## Homo sapiens GSN Gelsolin (entries 1 to 263 of 1582)

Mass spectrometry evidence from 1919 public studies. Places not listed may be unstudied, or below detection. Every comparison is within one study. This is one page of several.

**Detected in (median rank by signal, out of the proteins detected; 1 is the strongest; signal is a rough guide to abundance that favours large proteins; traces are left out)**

- THP-1 cells (Homo sapiens with Mycobacterium marinum) [no. 5 of 3100 (1 study)]
- microglia [no. 12 of 7200 (1 study)]
- cartilage chondrocytes [no. 14 of 3100 (1 study)]
- platelets [no. 15 of 3100 (7 studies, 5 to 30)]
- iPSC-derived microglia [no. 21 of 4800 (4 studies, 20 to 26)]
- pancreatic β-like cell spheroids [no. 15 of 2400 (1 study)]
- LGG275 astrocytoma cells [no. 30 of 5300 (1 study)]
- placenta barrier model [no. 35 of 7000 (1 study)]
- iPSC-derived macrophages [no. 29 of 4500 (4 studies, 7 to 87)]
- THP-1 macrophages [no. 32 of 4800 (11 studies, middle half 28 to 56)]
- anterior lens capsule [no. 35 of 5500 (1 study)]
- neutrophils [no. 26 of 2900 (5 studies, 25 to 600)]
- THP-1 cells (Homo sapiens with Semliki Forest virus) [no. 34 of 4900 (1 study)]
- WM239A cells [no. 42 of 7200 (1 study)]
- blood neutrophils [no. 32 of 3800 (9 studies, middle half 29 to 39)]
- THP-1 macrophages (Homo sapiens with Vaccinia virus) [no. 44 of 7200 (1 study)]
- IMR-90 cells [no. 46 of 7500 (1 study)]
- monocyte-derived macrophages [no. 32 of 3400 (11 studies, middle half 23 to 46)]
- SK-MEL-239 cells [no. 39 of 4700 (1 study)]
- blood platelets [no. 26 of 1900 (3 studies, 19 to 26)]
- femoral artery [no. 36 of 3600 (1 study)]
- head and neck squamous cell carcinoma tumor [no. 59 of 9200 (1 study)]
- nasal secretions [no. 23 of 1400 (1 study)]
- iPSC-derived cardioids [no. 43 of 4600 (1 study)]
- synovial membrane [no. 53 of 7000 (1 study)]
- olfactory mucosa [no. 37 of 3300 (1 study)]
- nasal epithelium ALI culture [no. 42 of 4300 (1 study)]
- tumor-associated macrophages [no. 46 of 4700 (2 studies, 31 to 62)]
- infrarenal aorta [no. 33 of 2300 (1 study)]
- pancreatic tumor [no. 60 of 7600 (3 studies, 48 to 5600)]
- peripheral blood mononuclear cells [no. 54 of 5900 (5 studies, 18 to 1400)]
- WI-38 cells [no. 36 of 2500 (1 study)]
- epithelium overlying fibroblastic foci [no. 37 of 2500 (1 study)]
- trigeminal ganglion [no. 36 of 2300 (1 study)]
- 3D bone model [no. 44 of 3300 (1 study)]
- transplanted colon organoids [no. 53 of 4700 (1 study)]
- thoracic aorta [no. 65 of 6800 (1 study)]
- organotypic epidermis [no. 65 of 6700 (1 study)]
- nasal epithelium ALI culture (Homo sapiens with Severe acute respiratory syndrome coronavirus 2) [no. 53 of 4300 (1 study)]
- low-density neutrophils [no. 46 of 3200 (1 study)]
- melanoma [no. 70 of 7300 (3 studies, 46 to 85)]
- tear fluid and conjunctival cells [no. 28 of 1100 (1 study)]
- TIG-3 cells [no. 71 of 6700 (1 study)]
- gingival crevicular fluid [no. 26 of 880 (1 study)]
- ovarian tumor [no. 75 of 7300 (3 studies, 71 to 220)]
- circulating osteoprogenitor cells [no. 47 of 2900 (1 study)]
- tumor [no. 70 of 6200 (1 study)]
- endometrium [no. 56 of 4000 (1 study)]
- melanoma tumor [no. 47 of 2700 (1 study)]
- intestinal epithelial cell monolayers [no. 67 of 5500 (1 study)]
- limbal epithelial stem cells [no. 58 of 4100 (1 study)]
- liver metastasis [no. 76 of 7000 (1 study)]
- aqueous humor [no. 24 of 700 (7 studies, 19 to 46)]
- colon submucosa/wall [no. 50 of 3000 (1 study)]
- vertebra [no. 69 of 5700 (1 study)]
- sonicate fluid [no. 40 of 1900 (2 studies, 31 to 48)]
- meningioma [no. 30 of 1100 (3 studies, 22 to 35)]
- metastatic pancreatic ductal adenocarcinoma tumor [no. 77 of 7000 (1 study)]
- temporal artery [no. 60 of 4200 (1 study)]
- lung tumor [no. 64 of 4700 (5 studies, 60 to 110)]
- colon goblet cells [no. 78 of 6800 (1 study)]
- bronchoalveolar lavage fluid [no. 41 of 1800 (5 studies, 29 to 54)]
- myoblasts (Homo sapiens with Zika virus) [no. 55 of 3300 (1 study)]
- retinal pigment epithelium [no. 82 of 7100 (1 study)]
- ocular surface [no. 39 of 1600 (1 study)]
- mural thrombus [no. 41 of 1700 (1 study)]
- NB4 cells [no. 70 of 4900 (2 studies, 51 to 89)]
- iPSC-derived astrocytes (Homo sapiens with JC polyomavirus) [no. 87 of 7600 (1 study)]
- MDA-MB-435 cells [no. 45 of 2000 (1 study)]
- dental pulp stem cells [no. 66 of 4400 (1 study)]
- pancreatic stroma [no. 45 of 2000 (1 study)]
- articular chondrocytes [no. 64 of 4000 (2 studies, 24 to 100)]
- cerebrospinal fluid [no. 27 of 720 (33 studies, middle half 17 to 33)]
- coronary artery [no. 30 of 880 (1 study)]
- leukocytes [no. 30 of 880 (1 study)]
- glioblastoma tumor [no. 57 of 3100 (1 study)]
- left atrium [no. 75 of 5300 (1 study)]
- iris [no. 55 of 2800 (1 study)]
- mitral valve [no. 57 of 3000 (1 study)]
- MCF7 and T47D cells [no. 91 of 7400 (1 study)]
- occipital artery [no. 69 of 4200 (1 study)]
- right atrium [no. 78 of 5200 (2 studies, 73 to 82)]
- colon mucosa [no. 66 of 3700 (4 studies, 55 to 81)]
- HFFF2 cells [no. 88 of 6700 (1 study)]
- BT-474 cells [no. 83 of 5800 (4 studies, 46 to 420)]
- adipose tissue mast cells [no. 60 of 3000 (1 study)]
- premotor cortex [no. 67 of 3700 (1 study)]
- AML blasts [no. 84 of 5800 (2 studies, 84 to 85)]
- pancreatic cancer cell lines [no. 66 of 3500 (1 study)]
- craniopharyngioma [no. 67 of 3600 (1 study)]
- umbilical artery [no. 25 of 500 (1 study)]
- brainstem [no. 71 of 4000 (1 study)]
- thyroid gland [no. 71 of 4000 (3 studies, 54 to 93)]
- tear fluid [no. 52 of 2100 (8 studies, middle half 39 to 73)]
- olfactory bulb [no. 62 of 3000 (2 studies, 61 to 64)]
- amniotic fluid cells [no. 48 of 1800 (3 studies, 25 to 530)]
- myoblasts [no. 60 of 2700 (2 studies, 54 to 65)]
- ML-2 cells [no. 88 of 5800 (1 study)]
- cartilage [no. 29 of 620 (1 study)]
- carotid artery [no. 40 of 1200 (2 studies, 30 to 51)]
- peripheral blood leukemia cells [no. 88 of 5600 (3 studies, 83 to 110)]
- pelvis [no. 87 of 5400 (1 study)]
- outer foreskin [no. 29 of 600 (1 study)]
- OKF6/TERT1 cells [no. 77 of 4100 (1 study)]
- uterine fluid [no. 59 of 2400 (1 study)]
- intermediate monocytes [no. 77 of 4100 (1 study)]
- stem cell-derived cardiomyocyte aggregates [no. 76 of 4000 (1 study)]
- spleen [no. 69 of 3200 (1 study)]
- skin mast cells [no. 66 of 2900 (1 study)]
- upper respiratory tract swabs (Homo sapiens with Severe acute respiratory syndrome coronavirus 2) [no. 43 of 1200 (1 study)]
- fibroblastic foci [no. 56 of 2000 (2 studies, 50 to 61)]
- lentoid bodies [no. 120 of 8700 (1 study)]
- inner foreskin [no. 30 of 580 (1 study)]
- HFFF-TERT fibroblasts (Homo sapiens with Human betaherpesvirus 5) [no. 100 of 7000 (2 studies, 96 to 110)]
- colon organoids [no. 110 of 7500 (1 study)]
- BT40 cells [no. 86 of 4600 (1 study)]
- BJ fibroblasts [no. 63 of 2500 (1 study)]
- mammary epithelial and breast cancer cell lines [no. 83 of 4300 (1 study)]
- ovarian carcinoma [no. 85 of 4400 (1 study)]
- glomerulus [no. 49 of 1400 (5 studies, 36 to 60)]
- decidua [no. 56 of 1900 (1 study)]
- breast [no. 66 of 2600 (5 studies, 47 to 130)]
- colorectal tumor [no. 82 of 4000 (5 studies, 62 to 500)]
- Hs68 cells [no. 44 of 1200 (1 study)]
- vitreous humor [no. 32 of 600 (4 studies, 24 to 49)]
- luminal progenitor cells [no. 100 of 5800 (1 study)]
- surgical drain fluid [no. 54 of 1700 (1 study)]
- honeycomb cyst airway [no. 79 of 3500 (1 study)]
- gingival crevicular fluid (Homo sapiens with microbial community) [no. 66 of 2500 (1 study)]
- outer annulus fibrosus [no. 52 of 1500 (1 study)]
- meibomian gland carcinoma cells [no. 82 of 3800 (1 study)]
- arterial media [no. 35 of 670 (1 study)]
- kidney perfusate [no. 24 of 310 (1 study)]
- urinary bladder [no. 76 of 3100 (2 studies, 46 to 100)]
- NCI-H660 cells [no. 130 of 9500 (1 study)]
- paraganglioma [no. 81 of 3500 (1 study)]
- stratum corneum [no. 59 of 1800 (2 studies, 17 to 100)]
- aortic valve [no. 86 of 3800 (1 study)]
- MRC-5 cells (Homo sapiens with Simian adenovirus Y25 with Severe acute respiratory syndrome coronavirus 2) [no. 110 of 5900 (1 study)]
- prostate [no. 70 of 2500 (5 studies, 42 to 590)]
- Tig120 fibroblasts [no. 83 of 3500 (1 study)]
- Kasumi-1 cells [no. 100 of 5000 (2 studies, 84 to 120)]
- HFFF-TERT fibroblasts [no. 120 of 6900 (2 studies, 99 to 140)]
- dermis [no. 69 of 2300 (3 studies, 35 to 140)]
- lymph node [no. 65 of 2000 (1 study)]
- thrombus [no. 61 of 1800 (2 studies, 28 to 94)]
- intestinal organoid monolayers (Homo sapiens with microbial community) [no. 120 of 6300 (1 study)]
- hippocampus [no. 94 of 4100 (4 studies, 87 to 260)]
- amnion [no. 68 of 2100 (1 study)]
- fibroblasts (Homo sapiens with human cytomegalovirus) [no. 120 of 6600 (1 study)]
- NP/inner annulus fibrosus [no. 47 of 990 (1 study)]
- metastatic tumor [no. 69 of 2100 (1 study)]
- CA1 region of hippocampus [no. 110 of 5300 (1 study)]
- skin [no. 64 of 1800 (16 studies, middle half 59 to 95)]
- nasal mucosa [no. 76 of 2400 (2 studies, 54 to 97)]
- bronchial epithelial cells (Homo sapiens with Severe acute respiratory syndrome-related coronavirus) [no. 110 of 5400 (1 study)]
- mesangial cells [no. 130 of 6800 (1 study)]
- brain [no. 98 of 3800 (5 studies, 62 to 260)]
- hepatic stellate cells [no. 130 of 6400 (1 study)]
- urine [no. 43 of 730 (15 studies, middle half 40 to 74)]
- mammary gland [no. 49 of 950 (1 study)]
- menstrual blood-derived mesenchymal stem cells [no. 57 of 1300 (1 study)]
- lung [no. 89 of 3100 (11 studies, middle half 80 to 120)]
- white blood cells [no. 74 of 2100 (2 studies, 72 to 76)]
- choroid plexus organoids [no. 130 of 6300 (1 study)]
- distal colon [no. 64 of 1600 (1 study)]
- enteroids [no. 130 of 6300 (1 study)]
- meninges [no. 86 of 2800 (2 studies, 84 to 88)]
- white matter [no. 73 of 2000 (6 studies, 45 to 110)]
- articular cartilage [no. 41 of 630 (3 studies, 28 to 54)]
- proximal colon [no. 65 of 1600 (1 study)]
- exocrine pancreas parenchyma [no. 82 of 2500 (1 study)]
- HFFF2 cells (Homo sapiens with Human betaherpesvirus 5) [no. 140 of 6800 (1 study)]
- pelvis bone marrow [no. 120 of 5500 (1 study)]
- dental pulp [no. 49 of 870 (1 study)]
- inner annulus fibrosus [no. 52 of 970 (1 study)]
- subcutaneous adipose tissue [no. 94 of 3100 (4 studies, 43 to 110)]
- iPSC-derived retinal pigment epithelium [no. 150 of 7600 (1 study)]
- uterosacral ligament [no. 50 of 870 (1 study)]
- fibroblasts (Homo sapiens with Murine respirovirus) [no. 140 of 7300 (1 study)]
- MUTZ-3 cells [no. 110 of 4200 (1 study)]
- bronchoalveolar lavage fluid (Homo sapiens with Severe acute respiratory syndrome coronavirus 2) [no. 46 of 720 (1 study)]
- drain fluid [no. 66 of 1500 (1 study)]
- cerebral thrombus [no. 40 of 530 (1 study)]
- bronchial epithelial cells (Homo sapiens with Severe acute respiratory syndrome coronavirus 2) [no. 130 of 5400 (1 study)]
- medulla oblongata [no. 94 of 2900 (1 study)]
- entorhinal cortex [no. 120 of 4800 (1 study)]
- iPSC-derived myoblasts [no. 130 of 5700 (1 study)]
- peripheral blood AML blasts [no. 130 of 5500 (1 study)]
- MRC-5 cells [no. 100 of 3500 (3 studies, 93 to 180)]
- pancreatic islets [no. 120 of 4700 (3 studies, 98 to 260)]
- muscle-tendon tissue [no. 97 of 3000 (1 study)]
- skull bone marrow [no. 120 of 4300 (1 study)]
- OCI-AML5 cells [no. 140 of 5900 (1 study)]
- pleura [no. 130 of 5500 (1 study)]
- HFFF-TERT fibroblasts (Homo sapiens with Vaccinia virus) [no. 150 of 6900 (2 studies, 140 to 160)]
- skeletal muscle myotubes [no. 100 of 3400 (2 studies, 100 to 110)]
- bone marrow stromal cells [no. 96 of 2800 (2 studies, 41 to 150)]
- right atrial appendage [no. 110 of 3900 (1 study)]
- sural nerve [no. 55 of 920 (1 study)]
- kidney tubular epithelial cells [no. 180 of 9200 (1 study)]
- carotid atherosclerotic plaque [no. 100 of 3000 (2 studies, 52 to 150)]
- interventricular septum [no. 140 of 5400 (1 study)]
- UPMD2 cells [no. 100 of 3200 (1 study)]
- lung alveoli [no. 76 of 1700 (1 study)]
- HCA2 fibroblasts [no. 83 of 2000 (1 study)]
- HFF-1 cells (Homo sapiens with Monkeypox virus) [no. 100 of 3000 (1 study)]
- skin-derived mast cells [no. 120 of 4100 (1 study)]
- ascending colon [no. 91 of 2300 (1 study)]
- T47D cells [no. 130 of 4300 (8 studies, middle half 65 to 170)]
- bone marrow mesenchymal stromal cells [no. 140 of 4800 (2 studies, 44 to 230)]
- tonsil [no. 120 of 3600 (2 studies, 88 to 150)]
- coronary artery smooth muscle cells [no. 120 of 3600 (2 studies, 95 to 140)]
- monocytes [no. 110 of 2900 (4 studies, 39 to 300)]
- colon [no. 94 of 2300 (7 studies, 51 to 160)]
- HK-2 cells (Homo sapiens with Severe acute respiratory syndrome coronavirus 2) [no. 130 of 4300 (1 study)]
- ileum [no. 120 of 3500 (1 study)]
- RD cells (Homo sapiens with Enterovirus A71) [no. 100 of 2600 (1 study)]
- brown adipocytes [no. 110 of 3100 (1 study)]
- pancreatic duct-like organoids [no. 150 of 5200 (2 studies, 130 to 160)]
- SK-MEL-28 cells [no. 110 of 3100 (1 study)]
- bronchial epithelial cells [no. 120 of 3700 (3 studies, 98 to 220)]
- wound fluid [no. 56 of 750 (1 study)]
- bile duct [no. 110 of 2800 (2 studies, 95 to 120)]
- kidney stone [no. 41 of 400 (1 study)]
- dermal interstitial fluid [no. 74 of 1300 (1 study)]
- HFF-1 cells (Homo sapiens with Human betaherpesvirus 5) [no. 150 of 5100 (1 study)]
- neural retina [no. 59 of 810 (1 study)]
- oral squamous cell carcinoma tissue [no. 86 of 1700 (1 study)]
- skull [no. 140 of 4200 (2 studies, 61 to 210)]
- testis [no. 130 of 3900 (2 studies, 120 to 140)]
- left ventricle [no. 150 of 5000 (5 studies, 110 to 350)]
- terminal ileum [no. 83 of 1500 (1 study)]
- anus [no. 110 of 2600 (1 study)]
- breast tumor [no. 120 of 3200 (9 studies, middle half 54 to 160)]
- HCC1937 cells [no. 140 of 4100 (1 study)]
- alveoli [no. 81 of 1400 (1 study)]
- adrenal gland [no. 170 of 6300 (3 studies, 33 to 560)]
- germinal vesicle oocytes [no. 170 of 6000 (1 study)]
- fibroblasts (Homo sapiens with Human betaherpesvirus 5) [no. 180 of 6900 (1 study)]
- saliva (microbial community with Homo sapiens) [no. 78 of 1200 (2 studies, 41 to 110)]
- nucleus pulposus [no. 47 of 450 (2 studies, 45 to 49)]
- dermal fibroblasts [no. 160 of 5300 (10 studies, middle half 71 to 530)]
- synovial fibroblasts [no. 100 of 2200 (3 studies, 34 to 200)]
- colorectal adenoma [no. 160 of 5200 (2 studies, 140 to 180)]
- BJ-5ta cells [no. 180 of 6400 (1 study)]
- 2-cell embryo [no. 180 of 6100 (1 study)]
- KURAMOCHI cells [no. 160 of 5100 (1 study)]
- medulloblastoma tumor [no. 210 of 8300 (1 study)]
- oral squamous cell carcinoma [no. 150 of 4600 (1 study)]
- cortex-derived Silk-Ovarioids [no. 55 of 580 (1 study)]
- lung adenocarcinoma [no. 160 of 4800 (2 studies, 120 to 200)]
- tumor interstitial fluid [no. 86 of 1400 (2 studies, 83 to 89)]
- cardiac organoids [no. 170 of 5200 (2 studies, 110 to 220)]
- placental villi [no. 130 of 3200 (1 study)]
- SKM-1 cells [no. 180 of 6000 (1 study)]
- THP-1 cells [no. 150 of 4000 (17 studies, middle half 38 to 180)]
- skin dermal-epidermal junction [no. 72 of 920 (1 study)]
- cardiac fibroblasts [no. 130 of 3200 (2 studies, 74 to 200)]
- epiretinal membrane [no. 81 of 1200 (1 study)]
- medulla-derived Silk-Ovarioids [no. 58 of 580 (1 study)]
- medulloblastoma [no. 210 of 7700 (2 studies, 200 to 230)]
- podocytes [no. 130 of 2700 (2 studies, 120 to 140)]